Protein abundance in human peritoneal metastatic gastric cancer organoids (rows 1–197 of 10855)

Organoids were established from tumour cells in malignant ascites or pleural effusions of patients whose gastric cancer had spread to the peritoneum, and were grown in Matrigel domes. Six such lines are combined here. The wider study used these lines in co-culture with activated blood immune cells from healthy donors to ask why some organoids are killed by immune cells and others resist.

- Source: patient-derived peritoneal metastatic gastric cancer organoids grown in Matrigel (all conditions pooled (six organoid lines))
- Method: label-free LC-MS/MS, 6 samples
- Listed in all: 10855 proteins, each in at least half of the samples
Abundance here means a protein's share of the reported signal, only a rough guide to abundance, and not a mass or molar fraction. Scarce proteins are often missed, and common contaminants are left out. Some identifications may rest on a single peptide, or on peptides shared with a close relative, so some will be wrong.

{"gene": "H2AX", "description": "Histone H2AX", "abundance (ppm)": 23000}
{"gene": "H4C1", "description": "Histone H4", "abundance (ppm)": 20000}
{"gene": "KRT19", "description": "Keratin, type I cytoskeletal 19", "abundance (ppm)": 13000}
{"gene": "KRT8", "description": "Keratin, type II cytoskeletal 8", "abundance (ppm)": 13000}
{"gene": "H2BC5", "description": "Histone H2B type 1-D", "abundance (ppm)": 9200}
{"gene": "H3-3A", "description": "Histone H3.3", "abundance (ppm)": 6500}
{"gene": "ACTG1", "description": "Actin, cytoplasmic 2", "abundance (ppm)": 6400}
{"gene": "KRT18", "description": "Keratin, type I cytoskeletal 18", "abundance (ppm)": 5700}
{"gene": "H1-3", "description": "Histone H1.3", "abundance (ppm)": 5500}
{"gene": "H3-7", "description": "Histone H3-7", "abundance (ppm)": 5400}
{"gene": "AGR2", "description": "Anterior gradient protein 2 homolog", "abundance (ppm)": 5400}
{"gene": "EEF1A1", "description": "Elongation factor 1-alpha 1", "abundance (ppm)": 4300}
{"gene": "SLC25A5", "description": "ADP/ATP translocase 2", "abundance (ppm)": 4000}
{"gene": "TUBA1C", "description": "Tubulin alpha-1C chain", "abundance (ppm)": 3800}
{"gene": "TRAP1", "description": "Heat shock protein 75 kDa, mitochondrial", "abundance (ppm)": 3700}
{"gene": "PKM", "description": "Pyruvate kinase PKM", "abundance (ppm)": 3600}
{"gene": "HSP90AA1", "description": "Heat shock protein HSP 90-alpha", "abundance (ppm)": 3600}
{"gene": "ENO1", "description": "Alpha-enolase", "abundance (ppm)": 3600}
{"gene": "ANXA2", "description": "Annexin A2", "abundance (ppm)": 3500}
{"gene": "H1-5", "description": "Histone H1.5", "abundance (ppm)": 3200}
{"gene": "RPS27A", "description": "Ubiquitin-ribosomal protein eS31 fusion protein", "abundance (ppm)": 3100}
{"gene": "YWHAZ", "description": "14-3-3 protein zeta/delta", "abundance (ppm)": 3100}
{"gene": "HSPE1", "description": "10 kDa heat shock protein, mitochondrial", "abundance (ppm)": 3000}
{"gene": "S100A6", "description": "Protein S100-A6", "abundance (ppm)": 2900}
{"gene": "TUBB4B", "description": "Tubulin beta-4B chain", "abundance (ppm)": 2900}
{"gene": "PGK1", "description": "Phosphoglycerate kinase 1", "abundance (ppm)": 2900}
{"gene": "CEACAM5", "description": "Cell adhesion molecule CEACAM5", "abundance (ppm)": 2800}
{"gene": "GSTP1", "description": "Glutathione S-transferase P", "abundance (ppm)": 2700}
{"gene": "PPIA", "description": "Peptidyl-prolyl cis-trans isomerase A", "abundance (ppm)": 2600}
{"gene": "HSPD1", "description": "60 kDa heat shock protein, mitochondrial", "abundance (ppm)": 2500}
{"gene": "PRDX1", "description": "Peroxiredoxin-1", "abundance (ppm)": 2500}
{"gene": "HSP90AB1", "description": "Heat shock protein HSP 90-beta", "abundance (ppm)": 2400}
{"gene": "S100A4", "description": "Protein S100-A4", "abundance (ppm)": 2300}
{"gene": "GAPDH", "description": "Glyceraldehyde-3-phosphate dehydrogenase", "abundance (ppm)": 2300}
{"gene": "HSPA5", "description": "Endoplasmic reticulum chaperone BiP", "abundance (ppm)": 2200}
{"gene": "H2AC7", "description": "Histone H2A type 1-D", "abundance (ppm)": 2200}
{"gene": "NME1", "description": "Nucleoside diphosphate kinase A", "abundance (ppm)": 2200}
{"gene": "PFN1", "description": "Profilin-1", "abundance (ppm)": 2200}
{"gene": "NPM1", "description": "Nucleophosmin", "abundance (ppm)": 2200}
{"gene": "HNRNPA2B1", "description": "Heterogeneous nuclear ribonucleoproteins A2/B1", "abundance (ppm)": 2100}
{"gene": "YWHAE", "description": "14-3-3 protein epsilon", "abundance (ppm)": 2100}
{"gene": "HSPA8", "description": "Heat shock cognate 71 kDa protein", "abundance (ppm)": 2100}
{"gene": "LDHA", "description": "L-lactate dehydrogenase A chain", "abundance (ppm)": 2000}
{"gene": "MDH2", "description": "Malate dehydrogenase, mitochondrial", "abundance (ppm)": 2000}
{"gene": "HSP90B1", "description": "Endoplasmin", "abundance (ppm)": 2000}
{"gene": "CFL1", "description": "Cofilin-1", "abundance (ppm)": 1900}
{"gene": "YWHAH", "description": "14-3-3 protein eta", "abundance (ppm)": 1900}
{"gene": "ALDOA", "description": "Fructose-bisphosphate aldolase A", "abundance (ppm)": 1800}
{"gene": "HNRNPA1", "description": "Heterogeneous nuclear ribonucleoprotein A1", "abundance (ppm)": 1800}
{"gene": "H2BC26", "description": "Histone H2B type 3-B", "abundance (ppm)": 1800}
{"gene": "TUBB3", "description": "Tubulin beta-3 chain", "abundance (ppm)": 1800}
{"gene": "P4HB", "description": "Protein disulfide-isomerase", "abundance (ppm)": 1800}
{"gene": "HSPA1B", "description": "Heat shock 70 kDa protein 1B", "abundance (ppm)": 1700}
{"gene": "TUBB", "description": "Tubulin beta chain", "abundance (ppm)": 1700}
{"gene": "CEACAM6", "description": "Cell adhesion molecule CEACAM6", "abundance (ppm)": 1600}
{"gene": "TPI1", "description": "Triosephosphate isomerase", "abundance (ppm)": 1600}
{"gene": "ATP5F1B", "description": "ATP synthase F(1) complex subunit beta, mitochondrial", "abundance (ppm)": 1600}
{"gene": "PDIA3", "description": "Protein disulfide-isomerase A3", "abundance (ppm)": 1600}
{"gene": "SLC25A3", "description": "Solute carrier family 25 member 3", "abundance (ppm)": 1500}
{"gene": "RPS16", "description": "Small ribosomal subunit protein uS9", "abundance (ppm)": 1500}
{"gene": "VDAC1", "description": "Non-selective voltage-gated ion channel VDAC1", "abundance (ppm)": 1500}
{"gene": "HNRNPU", "description": "Heterogeneous nuclear ribonucleoprotein U", "abundance (ppm)": 1500}
{"gene": "EZR", "description": "Ezrin", "abundance (ppm)": 1400}
{"gene": "LGALS4", "description": "Galectin-4", "abundance (ppm)": 1400}
{"gene": "HSPA9", "description": "Stress-70 protein, mitochondrial", "abundance (ppm)": 1400}
{"gene": "PITRM1", "description": "Presequence protease, mitochondrial", "abundance (ppm)": 1400}
{"gene": "ATP5F1A", "description": "ATP synthase F(1) complex subunit alpha, mitochondrial", "abundance (ppm)": 1400}
{"gene": "EEF2", "description": "Elongation factor 2", "abundance (ppm)": 1400}
{"gene": "LMNA", "description": "Prelamin-A/C", "abundance (ppm)": 1300}
{"gene": "VAT1", "description": "Synaptic vesicle membrane protein VAT-1 homolog", "abundance (ppm)": 1300}
{"gene": "COL4A1", "description": "Collagen alpha-1(IV) chain", "abundance (ppm)": 1300}
{"gene": "VDAC2", "description": "Non-selective voltage-gated ion channel VDAC2", "abundance (ppm)": 1300}
{"gene": "CLIC1", "description": "Chloride intracellular channel protein 1", "abundance (ppm)": 1300}
{"gene": "TXN", "description": "Thioredoxin", "abundance (ppm)": 1300}
{"gene": "RPS3", "description": "Small ribosomal subunit protein uS3", "abundance (ppm)": 1300}
{"gene": "RPL27", "description": "Large ribosomal subunit protein eL27", "abundance (ppm)": 1300}
{"gene": "RPL27A", "description": "Large ribosomal subunit protein uL15", "abundance (ppm)": 1300}
{"gene": "AHNAK", "description": "Neuroblast differentiation-associated protein AHNAK", "abundance (ppm)": 1200}
{"gene": "RPS13", "description": "Small ribosomal subunit protein uS15", "abundance (ppm)": 1200}
{"gene": "ALDH1A1", "description": "Aldehyde dehydrogenase 1A1", "abundance (ppm)": 1200}
{"gene": "RPS9", "description": "Small ribosomal subunit protein uS4", "abundance (ppm)": 1200}
{"gene": "TUBA4A", "description": "Tubulin alpha-4A chain", "abundance (ppm)": 1200}
{"gene": "HNRNPC", "description": "Heterogeneous nuclear ribonucleoproteins C1/C2", "abundance (ppm)": 1200}
{"gene": "LYZ", "description": "Lysozyme C", "abundance (ppm)": 1200}
{"gene": "RAN", "description": "GTP-binding nuclear protein Ran", "abundance (ppm)": 1200}
{"gene": "NCL", "description": "Nucleolin", "abundance (ppm)": 1200}
{"gene": "PPIB", "description": "Peptidyl-prolyl cis-trans isomerase B", "abundance (ppm)": 1200}
{"gene": "TKT", "description": "Transketolase", "abundance (ppm)": 1200}
{"gene": "PDIA6", "description": "Protein disulfide-isomerase A6", "abundance (ppm)": 1200}
{"gene": "CTSD", "description": "Cathepsin D", "abundance (ppm)": 1200}
{"gene": "RPL10A", "description": "Large ribosomal subunit protein uL1", "abundance (ppm)": 1200}
{"gene": "PPP6R2", "description": "Serine/threonine-protein phosphatase 6 regulatory subunit 2", "abundance (ppm)": 1200}
{"gene": "RPS4X", "description": "Small ribosomal subunit protein eS4, X isoform", "abundance (ppm)": 1200}
{"gene": "SRSF3", "description": "Serine/arginine-rich splicing factor 3", "abundance (ppm)": 1200}
{"gene": "HNRNPK", "description": "Heterogeneous nuclear ribonucleoprotein K", "abundance (ppm)": 1100}
{"gene": "RPS25", "description": "Small ribosomal subunit protein eS25", "abundance (ppm)": 1100}
{"gene": "LGALS3BP", "description": "Galectin-3-binding protein", "abundance (ppm)": 1100}
{"gene": "CALR", "description": "Calreticulin", "abundance (ppm)": 1100}
{"gene": "CANX", "description": "Calnexin", "abundance (ppm)": 1100}
{"gene": "RPL35", "description": "Large ribosomal subunit protein uL29", "abundance (ppm)": 1100}
{"gene": "EIF5A", "description": "Eukaryotic translation initiation factor 5A-1", "abundance (ppm)": 1100}
{"gene": "RPL35A", "description": "Large ribosomal subunit protein eL33", "abundance (ppm)": 1100}
{"gene": "CYCS", "description": "Cytochrome c", "abundance (ppm)": 1100}
{"gene": "MT-CO2", "description": "Cytochrome c oxidase subunit 2", "abundance (ppm)": 1100}
{"gene": "RPS3A", "description": "Small ribosomal subunit protein eS1", "abundance (ppm)": 1100}
{"gene": "TAGLN2", "description": "Transgelin-2", "abundance (ppm)": 1100}
{"gene": "RPL13", "description": "Large ribosomal subunit protein eL13", "abundance (ppm)": 1100}
{"gene": "RPL22", "description": "Large ribosomal subunit protein eL22", "abundance (ppm)": 1100}
{"gene": "PLEC", "description": "Plectin", "abundance (ppm)": 1100}
{"gene": "NQO1", "description": "NAD(P)H dehydrogenase [quinone] 1", "abundance (ppm)": 1100}
{"gene": "HNRNPD", "description": "Heterogeneous nuclear ribonucleoprotein D0", "abundance (ppm)": 1100}
{"gene": "MACROH2A1", "description": "Core histone macro-H2A.1", "abundance (ppm)": 1100}
{"gene": "RPS26", "description": "Small ribosomal subunit protein eS26", "abundance (ppm)": 1000}
{"gene": "KRT7", "description": "Keratin, type II cytoskeletal 7", "abundance (ppm)": 1000}
{"gene": "MUC5AC", "description": "Mucin-5AC", "abundance (ppm)": 1000}
{"gene": "RPL3", "description": "Large ribosomal subunit protein uL3", "abundance (ppm)": 1000}
{"gene": "PGAM1", "description": "Phosphoglycerate mutase 1", "abundance (ppm)": 1000}
{"gene": "ANXA1", "description": "Annexin A1", "abundance (ppm)": 1000}
{"gene": "RAB11B", "description": "Ras-related protein Rab-11B", "abundance (ppm)": 1000}
{"gene": "IDH2", "description": "Isocitrate dehydrogenase [NADP], mitochondrial", "abundance (ppm)": 1000}
{"gene": "RPS2", "description": "Small ribosomal subunit protein uS5", "abundance (ppm)": 990}
{"gene": "HMGA1", "description": "High mobility group protein HMG-I/HMG-Y", "abundance (ppm)": 990}
{"gene": "PCBP1", "description": "Poly(rC)-binding protein 1", "abundance (ppm)": 990}
{"gene": "EIF4A1", "description": "Eukaryotic initiation factor 4A-I", "abundance (ppm)": 980}
{"gene": "FAU", "description": "Ubiquitin-like FUBI-ribosomal protein eS30 fusion protein", "abundance (ppm)": 980}
{"gene": "MYH9", "description": "Myosin-9", "abundance (ppm)": 980}
{"gene": "ATP5MF", "description": "ATP synthase F(0) complex subunit f, mitochondrial", "abundance (ppm)": 980}
{"gene": "RPL8", "description": "Large ribosomal subunit protein uL2", "abundance (ppm)": 980}
{"gene": "RPS15A", "description": "Small ribosomal subunit protein uS8", "abundance (ppm)": 970}
{"gene": "RPL18", "description": "Large ribosomal subunit protein eL18", "abundance (ppm)": 970}
{"gene": "RPL6", "description": "Large ribosomal subunit protein eL6", "abundance (ppm)": 960}
{"gene": "RPS18", "description": "Small ribosomal subunit protein uS13", "abundance (ppm)": 960}
{"gene": "RPL14", "description": "Large ribosomal subunit protein eL14", "abundance (ppm)": 950}
{"gene": "COL4A2", "description": "Collagen alpha-2(IV) chain", "abundance (ppm)": 950}
{"gene": "RAB1A", "description": "Ras-related protein Rab-1A", "abundance (ppm)": 940}
{"gene": "SFPQ", "description": "Splicing factor, proline- and glutamine-rich", "abundance (ppm)": 940}
{"gene": "RAB14", "description": "Ras-related protein Rab-14", "abundance (ppm)": 940}
{"gene": "MIF", "description": "Macrophage migration inhibitory factor", "abundance (ppm)": 940}
{"gene": "RPL34", "description": "Large ribosomal subunit protein eL34", "abundance (ppm)": 930}
{"gene": "RPS11", "description": "Small ribosomal subunit protein uS17", "abundance (ppm)": 930}
{"gene": "RPL13A", "description": "Large ribosomal subunit protein uL13", "abundance (ppm)": 930}
{"gene": "SLC25A6", "description": "ADP/ATP translocase 3", "abundance (ppm)": 930}
{"gene": "CLTC", "description": "Clathrin heavy chain 1", "abundance (ppm)": 920}
{"gene": "RPL4", "description": "Large ribosomal subunit protein uL4", "abundance (ppm)": 900}
{"gene": "RPL36", "description": "Large ribosomal subunit protein eL36", "abundance (ppm)": 890}
{"gene": "TUFM", "description": "Elongation factor Tu, mitochondrial", "abundance (ppm)": 880}
{"gene": "RPL15", "description": "Large ribosomal subunit protein eL15", "abundance (ppm)": 880}
{"gene": "RPS5", "description": "Small ribosomal subunit protein uS7", "abundance (ppm)": 880}
{"gene": "RPL29", "description": "Large ribosomal subunit protein eL29", "abundance (ppm)": 880}
{"gene": "HNRNPM", "description": "Heterogeneous nuclear ribonucleoprotein M", "abundance (ppm)": 880}
{"gene": "H2AZ1/H2AZ2", "description": "Histone H2A.Z", "abundance (ppm)": 870}
{"gene": "RPL12", "description": "Large ribosomal subunit protein uL11", "abundance (ppm)": 870}
{"gene": "RPSA", "description": "Small ribosomal subunit protein uS2", "abundance (ppm)": 870}
{"gene": "RPL7A", "description": "Large ribosomal subunit protein eL8", "abundance (ppm)": 870}
{"gene": "RPL24", "description": "Large ribosomal subunit protein eL24", "abundance (ppm)": 870}
{"gene": "ARF1", "description": "ADP-ribosylation factor 1", "abundance (ppm)": 870}
{"gene": "ACTN4", "description": "Alpha-actinin-4", "abundance (ppm)": 870}
{"gene": "HNRNPA3", "description": "Heterogeneous nuclear ribonucleoprotein A3", "abundance (ppm)": 870}
{"gene": "AIFM2", "description": "Ferroptosis suppressor protein 1", "abundance (ppm)": 860}
{"gene": "NONO", "description": "Non-POU domain-containing octamer-binding protein", "abundance (ppm)": 860}
{"gene": "GPI", "description": "Glucose-6-phosphate isomerase", "abundance (ppm)": 860}
{"gene": "LRRC59", "description": "Leucine-rich repeat-containing protein 59", "abundance (ppm)": 850}
{"gene": "H1-0", "description": "Histone H1.0", "abundance (ppm)": 850}
{"gene": "SERPINB5", "description": "Serpin B5", "abundance (ppm)": 850}
{"gene": "PABPC1", "description": "Polyadenylate-binding protein 1", "abundance (ppm)": 850}
{"gene": "CTSB", "description": "Cathepsin B", "abundance (ppm)": 850}
{"gene": "VIL1", "description": "Villin-1", "abundance (ppm)": 840}
{"gene": "RPL26", "description": "Large ribosomal subunit protein uL24", "abundance (ppm)": 840}
{"gene": "RPL19", "description": "Large ribosomal subunit protein eL19", "abundance (ppm)": 840}
{"gene": "LGALS3", "description": "Galectin-3", "abundance (ppm)": 840}
{"gene": "RPL30", "description": "Large ribosomal subunit protein eL30", "abundance (ppm)": 840}
{"gene": "YWHAB", "description": "14-3-3 protein beta/alpha", "abundance (ppm)": 840}
{"gene": "RPL28", "description": "Large ribosomal subunit protein eL28", "abundance (ppm)": 830}
{"gene": "RPS6", "description": "Small ribosomal subunit protein eS6", "abundance (ppm)": 830}
{"gene": "S100A11", "description": "Protein S100-A11", "abundance (ppm)": 820}
{"gene": "TAF15", "description": "TATA-binding protein-associated factor 2N", "abundance (ppm)": 820}
{"gene": "RPS8", "description": "Small ribosomal subunit protein eS8", "abundance (ppm)": 820}
{"gene": "ETFB", "description": "Electron transfer flavoprotein subunit beta", "abundance (ppm)": 820}
{"gene": "ANXA4", "description": "Annexin A4", "abundance (ppm)": 820}
{"gene": "RPL10", "description": "Large ribosomal subunit protein uL16", "abundance (ppm)": 820}
{"gene": "RPL7", "description": "Large ribosomal subunit protein uL30", "abundance (ppm)": 820}
{"gene": "TPM3", "description": "Tropomyosin alpha-3 chain", "abundance (ppm)": 820}
{"gene": "RPS19", "description": "Small ribosomal subunit protein eS19", "abundance (ppm)": 820}
{"gene": "AHCY", "description": "Adenosylhomocysteinase", "abundance (ppm)": 820}
{"gene": "RAP1A", "description": "Ras-related protein Rap-1A", "abundance (ppm)": 810}
{"gene": "C1QBP", "description": "Complement component 1 Q subcomponent-binding protein, mitochondrial", "abundance (ppm)": 810}
{"gene": "BCAP31", "description": "B-cell receptor-associated protein 31", "abundance (ppm)": 810}
{"gene": "PRDX6", "description": "Peroxiredoxin-6", "abundance (ppm)": 810}
{"gene": "PRDX2", "description": "Peroxiredoxin-2", "abundance (ppm)": 810}
{"gene": "RPL18A", "description": "Large ribosomal subunit protein eL20", "abundance (ppm)": 810}
{"gene": "PARK7", "description": "Parkinson disease protein 7", "abundance (ppm)": 800}
{"gene": "ATP5MG", "description": "ATP synthase F(0) complex subunit g, mitochondrial", "abundance (ppm)": 800}
{"gene": "PGD", "description": "6-phosphogluconate dehydrogenase, decarboxylating", "abundance (ppm)": 800}
{"gene": "ATP1A1", "description": "Sodium/potassium-transporting ATPase subunit alpha-1", "abundance (ppm)": 790}
{"gene": "UBA1", "description": "Ubiquitin-like modifier-activating enzyme 1", "abundance (ppm)": 790}
{"gene": "PDIA4", "description": "Protein disulfide-isomerase A4", "abundance (ppm)": 790}
{"gene": "PTBP1", "description": "Polypyrimidine tract-binding protein 1", "abundance (ppm)": 790}

The simple-epithelial keratins KRT8, KRT18 and KRT19 sit near the top, together with AGR2 and CEACAM5, proteins typical of mucus-producing gastrointestinal adenocarcinoma. Histones, chaperones and glycolytic enzymes such as PKM, ENO1, PGK1, GAPDH and LDHA make up much of the rest of the most abundant proteins. Values are each protein's share of the total measured intensity, not absolute amounts.